Fxyd2 – Sodium/potassium-transporting ATPase subunit gamma, Rattus norvegicus

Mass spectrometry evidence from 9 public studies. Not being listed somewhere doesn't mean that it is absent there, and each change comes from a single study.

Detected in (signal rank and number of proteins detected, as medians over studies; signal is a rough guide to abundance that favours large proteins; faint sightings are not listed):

* glomerulus  #160 of 6200 (1 study)
* kidney tubules  #160 of 5900 (1 study)
* submandibular gland  #210 of 4700 (1 study)
* kidney  #900 of 4000 (6 studies, 280 to 2000)
* urine  #1200 of 1900 (1 study)
* NR8383 cells  #3400 of 6000 (1 study)

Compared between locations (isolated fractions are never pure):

* Rattus norvegicus; kidney vs lung: quantified only in kidney (n=8, technical repeats)
* Rattus norvegicus; kidney vs liver: quantified only in kidney (n=3)
* Rattus norvegicus; lung vs kidney: quantified only in kidney (n=4)
* Rattus norvegicus; testis vs kidney: quantified only in kidney (n=4)